== Prr11 Proline rich 11, Rattus norvegicus [D4ADC1] ==

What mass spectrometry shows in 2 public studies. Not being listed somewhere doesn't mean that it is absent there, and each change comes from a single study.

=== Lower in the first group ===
- membrane-enriched fraction of rat L6 myoblast cell line differentiated into myotubes | 3 days of differentiation vs undifferentiated myoblasts | 2.4-fold (n=3)
- membrane-enriched fraction of rat L6 myoblast cell line differentiated into myotubes | 7-day myotubes vs undifferentiated myoblasts | 2.5-fold (n=3)

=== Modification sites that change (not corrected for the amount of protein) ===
- S315 phosphorylation (D4ADC1): rat cardiac cells in an in vitro model of myocardial hypertrophy and fibrosis | myocardial hypertrophy and fibrosis model vs control | 2-fold lower (n=3)